## Schizosaccharomyces pombe scs7 (Ceramide very long chain fatty acid hydroxylase scs7)

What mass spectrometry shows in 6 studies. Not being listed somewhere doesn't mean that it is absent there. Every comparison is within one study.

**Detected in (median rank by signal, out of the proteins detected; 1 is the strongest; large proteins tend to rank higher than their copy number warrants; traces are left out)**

- cultured cells — rank 690 of 2400 (4 studies, 540 to 1300)

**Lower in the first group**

- phosphate-free medium for 8 h vs before starvation, in Schizosaccharomyces pombe whole-cell lysates: 1.8-fold
- phosphate-free medium for 12 h vs before starvation, in Schizosaccharomyces pombe whole-cell lysates: 3.2-fold
- phosphate-free medium for 24 h vs before starvation, in Schizosaccharomyces pombe whole-cell lysates: 6.8-fold
- phosphate starvation for 12 h vs phosphate-replete medium, in culture medium of Schizosaccharomyces pombe cells grown in defined synthetic medium for 12 h: 1.6-fold (n=3)